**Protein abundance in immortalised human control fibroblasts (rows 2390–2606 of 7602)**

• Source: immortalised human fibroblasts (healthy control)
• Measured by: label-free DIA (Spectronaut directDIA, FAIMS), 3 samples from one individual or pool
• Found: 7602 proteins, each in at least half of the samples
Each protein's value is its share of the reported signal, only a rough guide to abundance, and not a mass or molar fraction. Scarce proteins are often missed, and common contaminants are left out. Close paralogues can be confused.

Protein CMSS1 (CMSS1) [Q9BQ75]: 42 ppm; Xaa-Pro aminopeptidase 1 (XPNPEP1) [Q9NQW7]: 42 ppm; Protein YIPF3 (YIPF3) [Q9GZM5]: 42 ppm; Ribosome production factor 1 (RPF1) [Q9H9Y2]: 42 ppm; NADP-dependent malic enzyme, mitochondrial (ME3) [Q16798]: 42 ppm; Ribosomal RNA-processing protein 8 (RRP8) [O43159]: 41 ppm; NADH dehydrogenase [ubiquinone] 1 alpha subcomplex subunit 6 (NDUFA6) [P56556]: 41 ppm; DNA-directed RNA polymerase I subunit RPA1 (POLR1A) [O95602]: 41 ppm; Tyrosine-protein phosphatase non-receptor type 11 (PTPN11) [Q06124]: 41 ppm; Armadillo repeat-containing X-linked protein 3 (ARMCX3) [Q9UH62]: 41 ppm; Cytoplasmic aconitate hydratase (ACO1) [P21399]: 41 ppm; Jupiter microtubule associated homolog 2 (JPT2) [Q9H910]: 41 ppm; Rho guanine nucleotide exchange factor 1 (ARHGEF1) [Q92888]: 41 ppm; Methylosome protein WDR77 (WDR77) [Q9BQA1]: 41 ppm; Nibrin (NBN) [O60934]: 41 ppm; Ribonuclease P protein subunit p30 (RPP30) [P78346]: 41 ppm; DNA-directed RNA polymerases I, II, and III subunit RPABC3 (POLR2H) [P52434]: 41 ppm; Synaptojanin-2-binding protein (SYNJ2BP) [P57105]: 41 ppm; TATA element modulatory factor (TMF1) [P82094]: 41 ppm; Selenide, water dikinase 1 (SEPHS1) [P49903]: 41 ppm; Core-binding factor subunit beta (CBFB) [Q13951]: 41 ppm; Bifunctional 3'-phosphoadenosine 5'-phosphosulfate synthase 2 (PAPSS2) [O95340]: 41 ppm; Cell growth-regulating nucleolar protein (LYAR) [Q9NX58]: 41 ppm; Histone-lysine N-methyltransferase NSD2 (NSD2) [O96028]: 41 ppm; NADH dehydrogenase [ubiquinone] 1 alpha subcomplex subunit 11 (NDUFA11) [Q86Y39]: 41 ppm; Zinc finger CCCH domain-containing protein 15 (ZC3H15) [Q8WU90]: 41 ppm; Dual specificity mitogen-activated protein kinase kinase 2 (MAP2K2) [P36507]: 41 ppm; Pleckstrin-2 (PLEK2) [Q9NYT0]: 41 ppm; Histone chaperone ASF1B (ASF1B) [Q9NVP2]: 41 ppm.
Mitochondrial 10-formyltetrahydrofolate dehydrogenase (ALDH1L2) [Q3SY69]: 41 ppm; Man(5)GlcNAc(2)-PP-dolichol translocation protein RFT1 (RFT1) [Q96AA3]: 41 ppm; SPATS2-like protein (SPATS2L) [Q9NUQ6]: 41 ppm; Lymphocyte antigen 6E (LY6E) [Q16553]: 41 ppm; PCNA-associated factor (PCLAF) [Q15004]: 41 ppm; Complement decay-accelerating factor (CD55) [P08174]: 41 ppm; Ras GTPase-activating-like protein IQGAP3 (IQGAP3) [Q86VI3]: 41 ppm; MTOR-associated protein MEAK7 (MEAK7) [Q6P9B6]: 40 ppm; Patatin-like phospholipase domain-containing protein 6 (PNPLA6) [Q8IY17]: 40 ppm; Phosphatidylinositol transfer protein beta isoform (PITPNB) [P48739]: 40 ppm; RNA binding protein fox-1 homolog 2 (RBFOX2) [O43251]: 40 ppm; pre-mRNA 3' end processing protein WDR33 (WDR33) [Q9C0J8]: 40 ppm; Probable E3 ubiquitin-protein ligase HERC4 (HERC4) [Q5GLZ8]: 40 ppm; Bifunctional 3'-phosphoadenosine 5'-phosphosulfate synthase 1 (PAPSS1) [O43252]: 40 ppm; TBC1 domain family member 10B (TBC1D10B) [Q4KMP7]: 40 ppm; Ferrochelatase, mitochondrial (FECH) [P22830]: 40 ppm; Protein Wnt-5a (WNT5A) [P41221]: 40 ppm; Calpain-5 (CAPN5) [O15484]: 40 ppm; Adenylosuccinate lyase (ADSL) [P30566]: 40 ppm; Secretory carrier-associated membrane protein 1 (SCAMP1) [O15126]: 40 ppm; M-phase phosphoprotein 8 (MPHOSPH8) [Q99549]: 40 ppm; [F-actin]-monooxygenase MICAL2 (MICAL2) [O94851]: 40 ppm; LYR motif-containing protein 4 (LYRM4) [Q9HD34]: 40 ppm; Epsin-1 (EPN1) [Q9Y6I3]: 40 ppm; Cyclin-dependent kinase 2 (CDK2) [P24941]: 40 ppm; Cadherin-13 (CDH13) [P55290]: 40 ppm; Pogo transposable element with ZNF domain (POGZ) [Q7Z3K3]: 40 ppm; ADP-ribosyl cyclase/cyclic ADP-ribose hydrolase 2 (BST1) [Q10588]: 40 ppm; Protein MAK16 homolog (MAK16) [Q9BXY0]: 40 ppm.
Four and a half LIM domains protein 3 (FHL3) [Q13643]: 40 ppm; Biliverdin reductase A (BLVRA) [P53004]: 40 ppm; 2'-5'-oligoadenylate synthase 1 (OAS1) [P00973]: 40 ppm; NADP-dependent malic enzyme (ME1) [P48163]: 40 ppm; Exocyst complex component 5 (EXOC5) [O00471]: 40 ppm; Cytochrome b5 type B (CYB5B) [O43169]: 40 ppm; Small ribosomal subunit protein uS10m (MRPS10) [P82664]: 40 ppm; Zinc phosphodiesterase ELAC protein 2 (ELAC2) [Q9BQ52]: 40 ppm; Thymocyte nuclear protein 1 (THYN1) [Q9P016]: 40 ppm; Golgi phosphoprotein 3 (GOLPH3) [Q9H4A6]: 40 ppm; General transcription factor IIF subunit 1 (GTF2F1) [P35269]: 40 ppm; Small COPII coat GTPase SAR1B (SAR1B) [Q9Y6B6]: 40 ppm; Centromere-associated protein E (CENPE) [Q02224]: 40 ppm; Sorcin (SRI) [P30626]: 40 ppm; STARD3 N-terminal-like protein (STARD3NL) [O95772]: 40 ppm; Volume-regulated anion channel subunit LRRC8C (LRRC8C) [Q8TDW0]: 40 ppm; N-acetylgalactosaminyltransferase 7 (GALNT7) [Q86SF2]: 40 ppm; Ras-related protein Rab-6D (RAB6D) [Q53S08]: 40 ppm; Sorting nexin-2 (SNX2) [O60749]: 40 ppm; RNA-binding protein 4 (RBM4) [Q9BWF3]: 40 ppm; Surfeit locus protein 6 (SURF6) [O75683]: 40 ppm; Ubiquitin carboxyl-terminal hydrolase 9X (USP9X) [Q93008]: 39 ppm; p21-activated protein kinase-interacting protein 1 (PAK1IP1) [Q9NWT1]: 39 ppm; NEDD8-activating enzyme E1 catalytic subunit (UBA3) [Q8TBC4]: 39 ppm; Coiled-coil domain-containing protein 12 (CCDC12) [Q8WUD4]: 39 ppm; Mitochondrial inner membrane protein OXA1L (OXA1L) [Q15070]: 39 ppm; Endoplasmic reticulum-Golgi intermediate compartment protein 2 (ERGIC2) [Q96RQ1]: 39 ppm; Mediator of RNA polymerase II transcription subunit 1 (MED1) [Q15648]: 39 ppm; Metalloreductase STEAP3 (STEAP3) [Q658P3]: 39 ppm.
Transcriptional repressor CTCF (CTCF) [P49711]: 39 ppm; Mortality factor 4-like protein 1 (MORF4L1) [Q9UBU8]: 39 ppm; KH domain-containing, RNA-binding, signal transduction-associated protein 3 (KHDRBS3) [O75525]: 39 ppm; Adenylyl cyclase-associated protein 2 (CAP2) [P40123]: 39 ppm; NF-kappa-B-repressing factor (NKRF) [O15226]: 39 ppm; Mitogen-activated protein kinase 3 (MAPK3) [P27361]: 39 ppm; Secretory carrier-associated membrane protein 2 (SCAMP2) [O15127]: 39 ppm; Medium-chain acyl-CoA ligase ACSF2, mitochondrial (ACSF2) [Q96CM8]: 39 ppm; Chloride channel CLIC-like protein 1 (CLCC1) [Q96S66]: 39 ppm; Inactive hydroxysteroid dehydrogenase-like protein 1 (HSDL1) [Q3SXM5]: 39 ppm; Condensin-2 complex subunit G2 (NCAPG2) [Q86XI2]: 39 ppm; Integrin beta-5 (ITGB5) [P18084]: 39 ppm; Ferroptosis suppressor protein 1 (AIFM2) [Q9BRQ8]: 39 ppm; Protein SDA1 homolog (SDAD1) [Q9NVU7]: 39 ppm; GPI-anchor transamidase component PIGU (PIGU) [Q9H490]: 39 ppm; Peroxisomal membrane protein 2 (PXMP2) [Q9NR77]: 39 ppm; Chitobiosyldiphosphodolichol beta-mannosyltransferase (ALG1) [Q9BT22]: 39 ppm; Dual specificity mitogen-activated protein kinase kinase 3 (MAP2K3) [P46734]: 39 ppm; Methionine aminopeptidase 2 (METAP2) [P50579]: 39 ppm; Gamma-aminobutyric acid receptor-associated protein-like 2 (GABARAPL2) [P60520]: 39 ppm; G-patch domain and KOW motifs-containing protein (GPKOW) [Q92917]: 39 ppm; Pentraxin-related protein PTX3 (PTX3) [P26022]: 39 ppm; RNA-binding protein 27 (RBM27) [Q9P2N5]: 39 ppm; Integrator complex subunit 11 (INTS11) [Q5TA45]: 39 ppm; Transcription elongation factor SPT4 (SUPT4H1) [P63272]: 38 ppm; VWFA and cache domain-containing protein 1 (CACHD1) [Q5VU97]: 38 ppm; Coilin (COIL) [P38432]: 38 ppm; Proteasome assembly chaperone 2 (PSMG2) [Q969U7]: 38 ppm; NADH dehydrogenase [ubiquinone] iron-sulfur protein 5 (NDUFS5) [O43920]: 38 ppm.
DNA repair protein XRCC1 (XRCC1) [P18887]: 38 ppm; Long-chain fatty acid transport protein 4 (SLC27A4) [Q6P1M0]: 38 ppm; Pre-mRNA-splicing factor ISY1 homolog (ISY1) [Q9ULR0]: 38 ppm; Charged multivesicular body protein 1a (CHMP1A) [Q9HD42]: 38 ppm; Ras-related protein Rab-12 (RAB12) [Q6IQ22]: 38 ppm; Golgin subfamily A member 7 (GOLGA7) [Q7Z5G4]: 38 ppm; Protein SCAF11 (SCAF11) [Q99590]: 38 ppm; Cullin-5 (CUL5) [Q93034]: 38 ppm; FMR1-interacting protein NUFIP2 (NUFIP2) [Q7Z417]: 38 ppm; Surfeit locus protein 1 (SURF1) [Q15526]: 38 ppm; Oxysterol-binding protein 1 (OSBP) [P22059]: 38 ppm; Crk-like protein (CRKL) [P46109]: 38 ppm; Ankyrin repeat and LEM domain-containing protein 2 (ANKLE2) [Q86XL3]: 38 ppm; Lipid droplet-regulating VLDL assembly factor AUP1 (AUP1) [Q9Y679]: 38 ppm; E3 ubiquitin-protein ligase BRE1A (RNF20) [Q5VTR2]: 38 ppm; COP9 signalosome complex subunit 3 (COPS3) [Q9UNS2]: 38 ppm; Thymidylate synthase (TYMS) [P04818]: 38 ppm; CCR4-NOT transcription complex subunit 2 (CNOT2) [Q9NZN8]: 38 ppm; Acyl-CoA-binding domain-containing protein 5 (ACBD5) [Q5T8D3]: 38 ppm; Mediator of RNA polymerase II transcription subunit 23 (MED23) [Q9ULK4]: 38 ppm; WD repeat-containing protein 5 (WDR5) [P61964]: 38 ppm; 1-phosphatidylinositol 4,5-bisphosphate phosphodiesterase beta-3 (PLCB3) [Q01970]: 38 ppm; RNA-binding protein 5 (RBM5) [P52756]: 38 ppm; Thyroid receptor-interacting protein 6 (TRIP6) [Q15654]: 38 ppm; Cytochrome P450 20A1 (CYP20A1) [Q6UW02]: 38 ppm; Peroxisomal 2,4-dienoyl-CoA reductase [(3E)-enoyl-CoA-producing] (DECR2) [Q9NUI1]: 38 ppm; Pre-B-cell leukemia transcription factor-interacting protein 1 (PBXIP1) [Q96AQ6]: 37 ppm; Serine/threonine-protein kinase 24 (STK24) [Q9Y6E0]: 37 ppm; Annexin A4 (ANXA4) [P09525]: 37 ppm.
Mediator of RNA polymerase II transcription subunit 19 (MED19) [A0JLT2]: 37 ppm; Actin filament-associated protein 1 (AFAP1) [Q8N556]: 37 ppm; Ribosome-recycling factor, mitochondrial (MRRF) [Q96E11]: 37 ppm; Acyl-CoA-binding protein (DBI) [P07108]: 37 ppm; Soluble calcium-activated nucleotidase 1 (CANT1) [Q8WVQ1]: 37 ppm; Alpha-1,2-mannosyltransferase ALG9 (ALG9) [Q9H6U8]: 37 ppm; V-type proton ATPase 116 kDa subunit a 2 (ATP6V0A2) [Q9Y487]: 37 ppm; Solute carrier family 12 member 2 (SLC12A2) [P55011]: 37 ppm; Serine--tRNA ligase, mitochondrial (SARS2) [Q9NP81]: 37 ppm; MOB kinase activator 1B (MOB1B) [Q7L9L4]: 37 ppm; Gem-associated protein 5 (GEMIN5) [Q8TEQ6]: 37 ppm; Phosducin-like protein 3 (PDCL3) [Q9H2J4]: 37 ppm; Rho GTPase-activating protein 17 (ARHGAP17) [Q68EM7]: 37 ppm; Integrator complex subunit 13 (INTS13) [Q9NVM9]: 37 ppm; ESF1 homolog (ESF1) [Q9H501]: 37 ppm; Proteasome subunit beta type-9 (PSMB9) [P28065]: 37 ppm; Nucleoporin NDC1 (NDC1) [Q9BTX1]: 37 ppm; Activity-dependent neuroprotector homeobox protein (ADNP) [Q9H2P0]: 37 ppm; 3'-5' exoribonuclease HELZ2 (HELZ2) [Q9BYK8]: 37 ppm; E3 ubiquitin-protein ligase UHRF2 (UHRF2) [Q96PU4]: 37 ppm; NADH dehydrogenase [ubiquinone] 1 alpha subcomplex subunit 12 (NDUFA12) [Q9UI09]: 37 ppm; 26S proteasome non-ATPase regulatory subunit 9 (PSMD9) [O00233]: 37 ppm; COX assembly mitochondrial protein 2 homolog (CMC2) [Q9NRP2]: 37 ppm; Collagen and calcium-binding EGF domain-containing protein 1 (CCBE1) [Q6UXH8]: 37 ppm; Alpha-1,3/1,6-mannosyltransferase ALG2 (ALG2) [Q9H553]: 37 ppm; Cell division cycle protein 27 homolog (CDC27) [P30260]: 37 ppm; Pre-mRNA-splicing regulator WTAP (WTAP) [Q15007]: 37 ppm; Phosphatidylinositol 4-phosphate 5-kinase type-1 alpha (PIP5K1A) [Q99755]: 37 ppm; E3 ubiquitin-protein ligase BRE1B (RNF40) [O75150]: 37 ppm.
Sphingosine-1-phosphate lyase 1 (SGPL1) [O95470]: 37 ppm; Chromodomain-helicase-DNA-binding protein 7 (CHD7) [Q9P2D1]: 37 ppm; Nuclear envelope pore membrane protein POM 121C (POM121C) [A8CG34]: 37 ppm; Tumor susceptibility gene 101 protein (TSG101) [Q99816]: 37 ppm; V-type proton ATPase subunit D (ATP6V1D) [Q9Y5K8]: 37 ppm; Death-associated protein kinase 3 (DAPK3) [O43293]: 37 ppm; Unconventional myosin-VI (MYO6) [Q9UM54]: 37 ppm; Large ribosomal subunit protein mL40 (MRPL40) [Q9NQ50]: 37 ppm; Exocyst complex component 4 (EXOC4) [Q96A65]: 37 ppm; Choline transporter-like protein 2 (SLC44A2) [Q8IWA5]: 37 ppm; Phospholipid phosphatase 3 (PLPP3) [O14495]: 36 ppm; Nucleoredoxin (NXN) [Q6DKJ4]: 36 ppm; Septin-10 (SEPTIN10) [Q9P0V9]: 36 ppm; SRSF protein kinase 1 (SRPK1) [Q96SB4]: 36 ppm; Nipped-B-like protein (NIPBL) [Q6KC79]: 36 ppm; Small ribosomal subunit protein uS11m (MRPS11) [P82912]: 36 ppm; Alpha-N-acetylgalactosaminidase (NAGA) [P17050]: 36 ppm; Adaptin ear-binding coat-associated protein 2 (NECAP2) [Q9NVZ3]: 36 ppm; THO complex subunit 7 (THOC7) [Q6I9Y2]: 36 ppm; E3 ubiquitin-protein ligase synoviolin (SYVN1) [Q86TM6]: 36 ppm; Kanadaptin (SLC4A1AP) [Q9BWU0]: 36 ppm; NAD-dependent protein deacylase sirtuin-6 (SIRT6) [Q8N6T7]: 36 ppm; N-acylneuraminate cytidylyltransferase (CMAS) [Q8NFW8]: 36 ppm; Arylsulfatase B (ARSB) [P15848]: 36 ppm; Cell surface hyaluronidase CEMIP2 (CEMIP2) [Q9UHN6]: 36 ppm; Ras-related GTP-binding protein C (RRAGC) [Q9HB90]: 36 ppm; Polycystin-2 (PKD2) [Q13563]: 36 ppm; Germinal-center associated nuclear protein (MCM3AP) [O60318]: 36 ppm; Calponin-1 (CNN1) [P51911]: 36 ppm.
Ubiquitin-conjugating enzyme E2 Z (UBE2Z) [Q9H832]: 36 ppm; 5'-nucleotidase domain-containing protein 3 (NT5DC3) [Q86UY8]: 36 ppm; WD repeat-containing protein 11 (WDR11) [Q9BZH6]: 36 ppm; Dystonin (DST) [Q03001]: 36 ppm; Melanoma-associated antigen D2 (MAGED2) [Q9UNF1]: 36 ppm; Sialidase-1 (NEU1) [Q99519]: 36 ppm; Small ribosomal subunit protein mS35 (MRPS35) [P82673]: 36 ppm; Sodium/potassium-transporting ATPase subunit beta-1 (ATP1B1) [P05026]: 36 ppm; Mediator of RNA polymerase II transcription subunit 4 (MED4) [Q9NPJ6]: 36 ppm; GDP-fucose protein O-fucosyltransferase 4 (FUT11) [Q495W5]: 36 ppm; Cdc42-interacting protein 4 (TRIP10) [Q15642]: 36 ppm; Polyhomeotic-like protein 2 (PHC2) [Q8IXK0]: 36 ppm; Nucleotide exchange factor SIL1 (SIL1) [Q9H173]: 36 ppm; Carnitine O-palmitoyltransferase 2, mitochondrial (CPT2) [P23786]: 36 ppm.